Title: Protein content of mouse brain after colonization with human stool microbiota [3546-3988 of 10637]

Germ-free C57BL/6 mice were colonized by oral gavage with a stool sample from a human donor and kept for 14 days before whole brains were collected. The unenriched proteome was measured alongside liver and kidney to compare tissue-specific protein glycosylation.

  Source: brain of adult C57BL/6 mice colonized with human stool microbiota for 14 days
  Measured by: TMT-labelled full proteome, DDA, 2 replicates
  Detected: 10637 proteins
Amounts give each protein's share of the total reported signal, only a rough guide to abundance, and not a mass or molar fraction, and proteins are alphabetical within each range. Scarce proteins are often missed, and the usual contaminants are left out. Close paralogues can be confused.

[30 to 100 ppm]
  Abca1 Phospholipid-transporting ATPase ABCA1
  Abcc8 ATP-binding cassette, sub-family C (CFTR/MRP), member 8
  Acbd6 Acyl-CoA-binding domain-containing protein 6
  Ache Acetylcholinesterase
  Acp6 Lysophosphatidic acid phosphatase type 6
  Acsm5 Acyl-coenzyme A synthetase ACSM5, mitochondrial
  Adar Double-stranded RNA-specific adenosine deaminase
  Adcy8 Adenylate cyclase type 8
  Adprh ADP-ribosylhydrolase ARH1
  Agmat Guanidino acid hydrolase, mitochondrial
  Agpat5 1-acyl-sn-glycerol-3-phosphate acyltransferase epsilon
  Akap13 A-kinase anchor protein 13
  Aldh1l2 Mitochondrial 10-formyltetrahydrofolate dehydrogenase
  Aldoart2 Fructose-bisphosphate aldolase
  Ankib1 Ankyrin repeat and IBR domain-containing protein 1
  Ankle2 Ankyrin repeat and LEM domain-containing protein 2
  Ankrd29 Ankyrin repeat domain 29
  Ankrd34a Ankyrin repeat domain 34A
  Ap3s2 AP-3 complex subunit sigma-2
  Apip Methylthioribulose-1-phosphate dehydratase
  Arf6 ADP-ribosylation factor 6
  Arhgap10 Rho GTPase-activating protein 10
  Arhgap18 Rho GTPase-activating protein 18
  Arhgef6 Rho guanine nucleotide exchange factor 6
  Arl8a ADP-ribosylation factor-like protein 8A
  Arpin Arpin
  Arxes1 Adipocyte-related X-chromosome expressed sequence 1
  Astn2 Astrotactin-2
  Aup1 Lipid droplet-regulating VLDL assembly factor AUP1
  Bbox1 Gamma-butyrobetaine dioxygenase
  Bckdk Branched-chain alpha-ketoacid dehydrogenase kinase
  Bgn Biglycan
  Bnip3 BCL2/adenovirus E1B 19 kDa protein-interacting protein 3
  Bola1 BolA-like protein 1
  Bptf Bromodomain PHD finger transcription factor
  Ca1 Carbonic anhydrase 1
  Cacnb1 Voltage-dependent L-type calcium channel subunit beta-1
  Cacnb3 Voltage-dependent L-type calcium channel subunit beta-3
  Cacng8 Voltage-dependent calcium channel gamma-8 subunit
  Camlg Guided entry of tail-anchored proteins factor CAMLG
  Carhsp1 Calcium-regulated heat stable protein 1
  Cav1 Caveolin-1
  Cbx1 Chromobox protein homolog 1
  Cdk11b Cyclin-dependent kinase 11B
  Cds1 Phosphatidate cytidylyltransferase 1
  Celsr2 Cadherin EGF LAG seven-pass G-type receptor 2
  Cfap418 Cilia- and flagella-associated protein 418
  Chuk Inhibitor of nuclear factor kappa-B kinase subunit alpha
  Clcn6 H(+)/Cl(-) exchange transporter 6
  Clcn7 H(+)/Cl(-) exchange transporter 7
  Clic1 Chloride intracellular channel protein 1
  Cnnm2 Metal transporter CNNM2
  Cntn4 Contactin-4
  Coa7 Cytochrome c oxidase assembly factor 7
  Creld1 Protein disulfide isomerase Creld1
  Crybg1 Crystallin beta-gamma domain-containing 1
  Csnk1g3 Casein kinase I isoform gamma-3
  Cstf3 Cleavage stimulation factor subunit 3
  Ctif CBP80/20-dependent translation initiation factor
  Cuta Protein CutA
  Cutc Copper homeostasis protein cutC homolog
  Cyp4v2 Cytochrome P450 4V2
  Czib CXXC motif containing zinc binding protein
  Dapk1 Death-associated protein kinase 1
  Dcakd Dephospho-CoA kinase domain-containing protein
  Dcun1d2 DCN1-like protein 2
  Ddrgk1 DDRGK domain-containing protein 1
  Ddx50 ATP-dependent RNA helicase DDX50
  Dgkd Diacylglycerol kinase delta
  Dkc1 H/ACA ribonucleoprotein complex subunit DKC1
  Dnajb12 DnaJ homolog subfamily B member 12
  Dnajc10 DnaJ homolog subfamily C member 10
  Dnajc2 DnaJ homolog subfamily C member 2
  Dnal1 Dynein axonemal light chain 1
  Dock11 Dedicator of cytokinesis protein 11
  Dop1b Protein DOP1B
  Drg1 Developmentally-regulated GTP-binding protein 1
  Dvl1 Segment polarity protein dishevelled homolog DVL-1
  Eef1e1 Eukaryotic translation elongation factor 1 epsilon-1
  Eif2b1 Translation initiation factor eIF2B subunit alpha
  Eif6 Eukaryotic translation initiation factor 6
  Eipr1 EARP and GARP complex-interacting protein 1
  Eloc Elongin-C
  Eno3 Beta-enolase
  Enpp1 Ectonucleotide pyrophosphatase/phosphodiesterase family member 1
  Ephb2 Ephrin type-B receptor 2
  Exosc10 Exosome complex component 10
  Faf1 FAS-associated factor 1
  Fam169a Soluble lamin-associated protein of 75 kDa
  Fam171b Protein FAM171B
  Fam234a Protein FAM234A
  Fam91a1 Protein FAM91A1
  Fat2 Protocadherin Fat 2
  Ferry3 FERRY endosomal RAB5 effector complex subunit 3
  Fgd4 FYVE, RhoGEF and PH domain-containing protein 4
  Fhip1b FHF complex subunit HOOK-interacting protein 1B
  Foxred1 FAD-dependent oxidoreductase domain-containing protein 1
  Fundc2 FUN14 domain-containing protein 2
  Gabra2 Gamma-aminobutyric acid receptor subunit alpha-2
  Gale UDP-glucose 4-epimerase
  Garnl3 GTPase-activating Rap/Ran-GAP domain-like protein 3
  Gba1 Lysosomal acid glucosylceramidase
  Gcat 2-amino-3-ketobutyrate coenzyme A ligase, mitochondrial
  Ggcx Vitamin K-dependent gamma-carboxylase
  Glb1 Beta-galactosidase
  Gls2 Glutaminase liver isoform, mitochondrial
  Gmppa Mannose-1-phosphate guanylyltransferase regulatory subunit alpha
  Gmpr GMP reductase 1
  Gprasp1 G-protein coupled receptor-associated sorting protein 1
  Gprasp2 G-protein coupled receptor-associated sorting protein 2
  Gramd1b Protein Aster-B
  Gsk3a Glycogen synthase kinase-3 alpha
  Gstt3 Glutathione S-transferase theta-3
  Gys1 Glycogen [starch] synthase, muscle
  Haghl Hydroxyacylglutathione hydrolase-like protein
  Hars2 Histidine--tRNA ligase, mitochondrial
  Hdac5 Histone deacetylase 5
  Hk2 Hexokinase-2
  Hm13 Signal peptide peptidase
  Hook1 Protein Hook homolog 1
  Hsd3b5 NADPH-dependent 3-keto-steroid reductase Hsd3b5
  Iba57 Iron-sulfur cluster assembly factor IBA57, mitochondrial
  Il1rap Interleukin-1 receptor accessory protein
  Ints1 Integrator complex subunit 1
  Iqcb1 IQ calmodulin-binding motif-containing protein 1
  Isca1 Iron-sulfur cluster assembly 1 homolog, mitochondrial
  Isoc1 Isochorismatase domain-containing protein 1
  Jcad Junctional cadherin 5-associated protein
  Kank4 KN motif and ankyrin repeat domain-containing protein 4
  Kcnc3 Voltage-gated potassium channel KCNC3
  Kcnip4 Kv channel-interacting protein 4
  Kiaa0319l Dyslexia-associated protein KIAA0319-like protein
  Kif1b Kinesin-like protein KIF1B
  Kit Mast/stem cell growth factor receptor Kit
  Klhdc4 Kelch domain-containing protein 4
  Krt19 Keratin, type I cytoskeletal 19
  Larp4b La-related protein 4B
  Lemd3 Inner nuclear membrane protein Man1
  Lipe Hormone-sensitive lipase
  Llgl2 LLGL scribble cell polarity complex component 2
  Lmtk3 Serine/threonine-protein kinase LMTK3
  Lpgat1 Acyl-CoA:lysophosphatidylglycerol acyltransferase 1
  Lpp Lipoma-preferred partner homolog
  Lrrk2 Leucine-rich repeat serine/threonine-protein kinase 2
  Lsm14a Protein LSM14 homolog A
  Lsm2 U6 snRNA-associated Sm-like protein LSm2
  Lyrm4 LYR motif-containing protein 4
  Mad1l1 Mitotic spindle assembly checkpoint protein MAD1
  Magt1 Dolichyl-diphosphooligosaccharide--protein glycosyltransferase subunit MAGT1
  Mars2 Methionine--tRNA ligase, mitochondrial
  Mcat Malonyl-CoA-acyl carrier protein transacylase, mitochondrial
  Mcf2l Guanine nucleotide exchange factor DBS
  Mdn1 Midasin
  Metap1 Methionine aminopeptidase 1
  Mib1 E3 ubiquitin-protein ligase MIB1
  Mlst8 Target of rapamycin complex subunit LST8
  Mmaa Methylmalonic aciduria type A homolog, mitochondrial
  Mocs1 Molybdenum cofactor biosynthesis protein 1
  Mocs3 Adenylyltransferase and sulfurtransferase MOCS3
  Mov10 Putative helicase MOV-10
  Mrpl10 Large ribosomal subunit protein uL10m
  Mrpl2 Large ribosomal subunit protein uL2m
  Mrpl22 Large ribosomal subunit protein uL22m
  Mrpl37 Large ribosomal subunit protein mL37
  Mrpl38 Large ribosomal subunit protein mL38
  Mrps16 Small ribosomal subunit protein bS16m
  Mrps34 Small ribosomal subunit protein mS34
  Mrps35 Small ribosomal subunit protein mS35
  Mrs2 Magnesium transporter MRS2 homolog, mitochondrial
  Msh2 DNA mismatch repair protein Msh2
  Mycbp c-Myc-binding protein
  Naa50 N-alpha-acetyltransferase 50
  Ndufaf1 Complex I intermediate-associated protein 30, mitochondrial
  Ndufb4 NADH dehydrogenase [ubiquinone] 1 beta subcomplex subunit 4
  Nf2 Merlin
  Nfu1 NFU1 iron-sulfur cluster scaffold homolog, mitochondrial
  Nmi N-myc-interactor
  Nol3 Nucleolar protein 3
  Npl N-acetylneuraminate lyase
  Nt5c1a Cytosolic 5'-nucleotidase 1A
  Nudt9 ADP-ribose pyrophosphatase, mitochondrial
  Numb Protein numb homolog
  Nup160 Nuclear pore complex protein Nup160
  Nup50 Nuclear pore complex protein Nup50
  Nup54 Nuclear pore complex protein Nup54
  Optn Optineurin
  Pald1 Paladin
  Palld Palladin
  Paox Peroxisomal N(1)-acetyl-spermine/spermidine oxidase
  Pbld2 Phenazine biosynthesis-like domain-containing protein 2
  Pcna Proliferating cell nuclear antigen
  Pcyox1l Prenylcysteine oxidase 1-like
  Pcyt1a Choline-phosphate cytidylyltransferase A
  Peak1 Inactive tyrosine-protein kinase PEAK1
  Pfkfb1 6-phosphofructo-2-kinase/fructose-2,6-bisphosphatase 1
  Pgrmc2 Membrane-associated progesterone receptor component 2
  Phospho1 Phosphoethanolamine/phosphocholine phosphatase
  Pikfyve 1-phosphatidylinositol 3-phosphate 5-kinase
  Pithd1 PITH domain-containing protein 1
  Pkia cAMP-dependent protein kinase inhibitor alpha
  Pla2g6 85/88 kDa calcium-independent phospholipase A2
  Pllp Plasmolipin
  Pnma8b PNMA family member 8B
  Pnpla6 Patatin-like phospholipase domain-containing protein 6
  Ppfibp1 Liprin-beta-1
  Ppil2 RING-type E3 ubiquitin-protein ligase PPIL2
  Ppp1cc Serine/threonine-protein phosphatase PP1-gamma catalytic subunit
  Ppp1r13b Apoptosis-stimulating of p53 protein 1
  Ppp1r16b Protein phosphatase 1 regulatory inhibitor subunit 16B
  Ppp2r2d Serine/threonine-protein phosphatase 2A 55 kDa regulatory subunit B delta isoform
  Ppp4r3a Serine/threonine-protein phosphatase 4 regulatory subunit 3A
  Ppp6r1 Serine/threonine-protein phosphatase 6 regulatory subunit 1
  Prkag2 5'-AMP-activated protein kinase subunit gamma-2
  Prp4k Serine/threonine-protein kinase PRP4 homolog
  Prune2 Protein prune homolog 2
  Psd2 PH and SEC7 domain-containing protein 2
  Psme4 Proteasome activator complex subunit 4
  Ptp4a1 Protein tyrosine phosphatase type IVA 1
  Ptpn13 Tyrosine-protein phosphatase non-receptor type 13
  Ptprj Receptor-type tyrosine-protein phosphatase eta
  Ptrh2 Peptidyl-tRNA hydrolase 2, mitochondrial
  Rab33a Ras-related protein Rab-33A
  Rabep2 Rab GTPase-binding effector protein 2
  Rad21 Double-strand-break repair protein rad21 homolog
  Rars2 Probable arginine--tRNA ligase, mitochondrial
  Rbm15 RNA-binding protein 15
  Rbm28 RNA-binding protein 28
  Rbm4 RNA-binding protein 4
  Rdh13 Retinol dehydrogenase 13
  Rgs9 Regulator of G-protein signaling 9
  Ric8a Chaperone Ric-8A
  Rigi Antiviral innate immune response receptor RIG-I
  Rims3 Regulating synaptic membrane exocytosis protein 3
  Rin1 Ras and Rab interactor 1
  Ripor1 Rho family-interacting cell polarization regulator 1
  Rmdn2 Regulator of microtubule dynamics protein 2
  Rpa1 Replication protein A 70 kDa DNA-binding subunit
  Rragc Ras-related GTP-binding protein C
  Rrp12 RRP12-like protein
  Sars2 Serine--tRNA ligase, mitochondrial
  Scaf11 SR-related CTD-associated factor 11
  Scaper S phase cyclin A-associated protein in the ER
  Scn1b Sodium channel regulatory subunit beta-1
  Sco1 Protein SCO1 homolog, mitochondrial
  Scpep1 Retinoid-inducible serine carboxypeptidase
  Sdr39u1 Epimerase family protein SDR39U1
  Sec13 Protein SEC13 homolog
  Serpinf2 Alpha-2-antiplasmin
  Sez6l2 Seizure 6-like protein 2
  Sh3pxd2a SH3 and PX domain-containing protein 2A
  Shfl Shiftless antiviral inhibitor of ribosomal frameshifting protein homolog
  Slc12a7 Solute carrier family 12 member 7
  Slc1a6 Excitatory amino acid transporter 4
  Slc22a1 Solute carrier family 22 member 1
  Slc30a1 Proton-coupled zinc antiporter SLC30A1
  Slc39a10 Zinc transporter ZIP10
  Slc4a2 Anion exchange protein 2
  Slc6a5 Sodium- and chloride-dependent glycine transporter 2
  Slco1b2 Solute carrier organic anion transporter family member 1B2
  Smarcb1 SWI/SNF-related matrix-associated actin-dependent regulator of chromatin subfamily B member 1
  Smarce1 SWI/SNF-related matrix-associated actin-dependent regulator of chromatin subfamily E member 1
  Smu1 WD40 repeat-containing protein SMU1
  Snrpg Small nuclear ribonucleoprotein G
  Sntb2 Beta-2-syntrophin
  Snx19 Sorting nexin-19
  Sorcs2 VPS10 domain-containing receptor SorCS2
  Spryd4 SPRY domain-containing protein 4
  Srprb Signal recognition particle receptor subunit beta
  Srsf5 Serine/arginine-rich splicing factor 5
  Sst Somatostatin
  Stk32c Serine/threonine-protein kinase 32C
  Stk4 Serine/threonine-protein kinase 4
  Stx16 Syntaxin-16
  Stx8 Syntaxin-8
  Sult4a1 Sulfotransferase 4A1
  Sun2 SUN domain-containing protein 2
  Syt17 Synaptotagmin-17
  Tbcc Tubulin-specific chaperone C
  Tbl2 Transducin beta-like protein 2
  Tcf25 Ribosome quality control complex subunit TCF25
  Tdo2 Tryptophan 2,3-dioxygenase
  Tefm Transcription elongation factor, mitochondrial
  Tenm1 Teneurin-1
  Them4 Acyl-coenzyme A thioesterase THEM4
  Thsd7a Thrombospondin type-1 domain-containing protein 7A
  Tinagl1 Tubulointerstitial nephritis antigen-like
  Tm9sf3 Transmembrane 9 superfamily member 3
  Tma7 Translation machinery-associated protein 7
  Tmem126a Transmembrane protein 126A
  Tmtc3 Protein O-mannosyl-transferase TMTC3
  Tnxb Tenascin XB
  Tomm20 Mitochondrial import receptor subunit TOM20 homolog
  Tp53bp2 Apoptosis-stimulating of p53 protein 2
  Trappc12 Trafficking protein particle complex subunit 12
  Trmt1l tRNA (guanine(27)-N(2))-dimethyltransferase
  Tsc22d2 TSC22 domain family protein 2
  Ttbk1 Tau-tubulin kinase 1
  Tubgcp2 Gamma-tubulin complex component 2
  Txndc12 Thioredoxin domain-containing protein 12
  Txndc9 Thioredoxin domain-containing protein 9
  Uap1 UDP-N-acetylhexosamine pyrophosphorylase
  Ubash3b Ubiquitin-associated and SH3 domain-containing protein B
  Ubl4a Ubiquitin-like protein 4A
  Ubr5 E3 ubiquitin-protein ligase UBR5
  Ugt8 2-hydroxyacylsphingosine 1-beta-galactosyltransferase
  Use1 Vesicle transport protein USE1
  Usp25 Ubiquitin carboxyl-terminal hydrolase 25
  Usp39 Ubiquitin carboxyl-terminal hydrolase 39
  Vamp1 Vesicle-associated membrane protein 1
  Vasp Vasodilator-stimulated phosphoprotein
  Vipas39 Spermatogenesis-defective protein 39 homolog
  Vti1b Vesicle transport through interaction with t-SNAREs homolog 1B
  Vtn Vitronectin
  Xrcc6 X-ray repair cross-complementing protein 6
  Ybx1 Y-box-binding protein 1
  Ythdf2 YTH domain-containing family protein 2
  Zc3h7b Zinc finger CCCH type-containing 7B
  Zranb2 Zinc finger Ran-binding domain-containing protein 2

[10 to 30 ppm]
  Abca5 Cholesterol transporter ABCA5
  Abca6 ATP-binding cassette sub-family A member 6
  Abcd2 ATP-binding cassette sub-family D member 2
  Adcy2 Adenylate cyclase type 2
  Adgrb2 Adhesion G protein-coupled receptor B2
  Adprs ADP-ribosylhydrolase ARH3
  Akap1 A-kinase anchor protein 1, mitochondrial
  Aldh16a1 Aldehyde dehydrogenase family 16 member A1
  Amot Angiomotin
  Arap1 Arf-GAP with Rho-GAP domain, ANK repeat and PH domain-containing protein 1
  Arap2 Arf-GAP with Rho-GAP domain, ANK repeat and PH domain-containing protein 2
  Arhgef28 Rho guanine nucleotide exchange factor 28
  Arid1b AT-rich interactive domain-containing protein 1B
  Armc10 Armadillo repeat-containing protein 10
  Bcl2l1 Bcl-2-like protein 1
  Bicd2 Protein bicaudal D homolog 2
  Ca4 Carbonic anhydrase 4
  Cacng2 Voltage-dependent calcium channel gamma-2 subunit
  Cetn2 Centrin-2
  Clec16a Protein CLEC16A
  Cnn1 Calponin-1
  Cog7 Conserved oligomeric Golgi complex subunit 7
  Commd2 COMM domain-containing protein 2
  Copz1 Coatomer subunit zeta-1
  Coq3 Ubiquinone biosynthesis O-methyltransferase, mitochondrial
  Cpeb2 Cytoplasmic polyadenylation element-binding protein 2
  Cux1 Homeobox protein cut-like 1
  Cyth2 Cytohesin-2
  D17h6s53e Uncharacterized protein C6orf47 homolog
  Dennd10 DENN domain-containing protein 10
  Dhrs7b Dehydrogenase/reductase SDR family member 7B
  Dnajb14 DnaJ homolog subfamily B member 14
  Dock5 Dedicator of cytokinesis protein 5
  Dpp7 Dipeptidyl peptidase 2
  Dsg2 Desmoglein-2
  Dtymk Thymidylate kinase
  Eif2d Eukaryotic translation initiation factor 2D
  Elapor2 Endosome/lysosome-associated apoptosis and autophagy regulator family member 2
  Endog Endonuclease G, mitochondrial
  Fam107a Actin-associated protein FAM107A
  Fam171a1 Family with sequence similarity 171, member A1
  Fam234b Protein FAM234B
  Fbxo2 F-box only protein 2
  Fhip2a FHF complex subunit HOOK interacting protein 2A
  Fndc3a Fibronectin type-III domain-containing protein 3A
  Focad Focadhesin
  Gabra3 Gamma-aminobutyric acid receptor subunit alpha-3
  Gatb Glutamyl-tRNA(Gln) amidotransferase subunit B, mitochondrial
  Gnpat Dihydroxyacetone phosphate acyltransferase
  Golga7 Golgin subfamily A member 7
  Gstm3 Glutathione S-transferase Mu 3
  Hmgb3 High mobility group protein B3
  Hnrnph2 Heterogeneous nuclear ribonucleoprotein H2
  Ikbkb Inhibitor of nuclear factor kappa-B kinase subunit beta
  Kcnd2 A-type voltage-gated potassium channel KCND2
  Lamp1 Lysosome-associated membrane glycoprotein 1
  Lamp2 Lysosome-associated membrane glycoprotein 2
  Lmcd1 LIM and cysteine-rich domains protein 1
  Lrrc8c Volume-regulated anion channel subunit LRRC8C
  Lsm4 U6 snRNA-associated Sm-like protein LSm4
  Lsm6 U6 snRNA-associated Sm-like protein LSm6
  Lyn Tyrosine-protein kinase Lyn
  Manba Beta-mannosidase
  Map4k5 Mitogen-activated protein kinase kinase kinase kinase 5
  Mlycd Malonyl-CoA decarboxylase, mitochondrial
  Mpz Myelin protein P0
  Mrc1 Macrophage mannose receptor 1
  Mrpl58 Large ribosomal subunit protein mL62
  Mtres1 Mitochondrial transcription rescue factor 1
  Mvd Diphosphomevalonate decarboxylase
  Myl6b Myosin light chain 6B
  Ndufb11 NADH dehydrogenase [ubiquinone] 1 beta subcomplex subunit 11, mitochondrial
  Nek9 Serine/threonine-protein kinase Nek9
  Niban1 Protein Niban 1
  Nipbl Nipped-B-like protein
  Nudt10 Diphosphoinositol polyphosphate phosphohydrolase 3-alpha
  Nup88 Nuclear pore complex protein Nup88
  Olfm2 Noelin-2
  Otud4 OTU domain-containing protein 4
  Oxsm 3-oxoacyl-[acyl-carrier-protein] synthase, mitochondrial
  Pard3 Partitioning defective 3 homolog
  Pbdc1 Protein PBDC1
  Pbrm1 Protein polybromo-1
  Pcdh19 Protocadherin-19
  Pdlim1 PDZ and LIM domain protein 1
  Pitpnm3 Membrane-associated phosphatidylinositol transfer protein 3
  Pogz Pogo transposable element with ZNF domain
  Pon2 Serum paraoxonase/arylesterase 2
  Psph Phosphoserine phosphatase
  Ptgfrn Prostaglandin F2 receptor negative regulator
  Ptpn6 Tyrosine-protein phosphatase non-receptor type 6
  Rap2c Ras-related protein Rap-2c
  Rassf2 Ras association domain-containing protein 2
  Ric8b Chaperone Ric-8B
  Romo1 Reactive oxygen species modulator 1
  Rps6kb1 Ribosomal protein S6 kinase beta-1
  Rundc3a RUN domain-containing protein 3A
  S100a9 Protein S100-A9
  Scn8a Sodium channel protein type 8 subunit alpha
  Sdhc Succinate dehydrogenase cytochrome b560 subunit, mitochondrial
  Senp7 Sentrin-specific protease 7
  Sez6l Seizure 6-like protein
  Sfn 14-3-3 protein sigma
  Sh2b1 SH2B adapter protein 1
  Sh3bp5 SH3 domain-binding protein 5
  Slc38a1 Sodium-coupled neutral amino acid symporter 1
  Smarcc1 SWI/SNF complex subunit SMARCC1
  Snx14 Sorting nexin-14
  Spag7 Sperm-associated antigen 7
  Spred1 Sprouty-related, EVH1 domain-containing protein 1
  Srrm1 Serine/arginine repetitive matrix protein 1
  Stum Protein stum homolog
  Thbs1 Thrombospondin-1
  Trappc13 Trafficking protein particle complex subunit 13
  Try10 Trypsin 10
  Uck1 Uridine-cytidine kinase 1
  Uhrf1bp1 UHRF1 (ICBP90)-binding protein 1
  Urod Uroporphyrinogen decarboxylase
  Vill Villin-like protein
  Wasf2 Actin-binding protein WASF2
  Wdr54 WD repeat-containing protein 54
  Wwp2 NEDD4-like E3 ubiquitin-protein ligase WWP2
  Zc3hav1 Zinc finger CCCH-type antiviral protein 1
  Zfyve9 Zinc finger FYVE domain-containing protein
  Zkscan16 Zinc finger with KRAB and SCAN domains 16